Title: Cricetulus griseus H671_1g3330 Tubulin beta chain

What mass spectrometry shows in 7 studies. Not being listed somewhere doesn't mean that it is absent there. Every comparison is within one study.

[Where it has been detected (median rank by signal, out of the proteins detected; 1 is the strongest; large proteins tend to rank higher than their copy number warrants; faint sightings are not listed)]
* CHO-K1 cells: rank 13 of 3000 (5 studies, 10 to 550)
* CHO-K1GS cells: rank 410 of 4700 (1 study)

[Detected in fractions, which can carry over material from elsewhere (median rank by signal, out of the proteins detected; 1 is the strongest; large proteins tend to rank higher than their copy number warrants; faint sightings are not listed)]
* CHO cells, subcellular fractions pooled: rank 18 of 4600 (1 study)
* CHO cells, culture medium: rank 79 of 1400 (1 study)

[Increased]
* late death phase vs logarithmic phase, in CHO-K1 suspension cells from bioreactor cultures: 4.1× (n=2)

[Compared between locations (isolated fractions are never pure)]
* small extracellular vesicles vs soluble host cell protein, late death phase, in Cricetulus griseus CHO-K1 cells: quantified only in EV late death (n=2)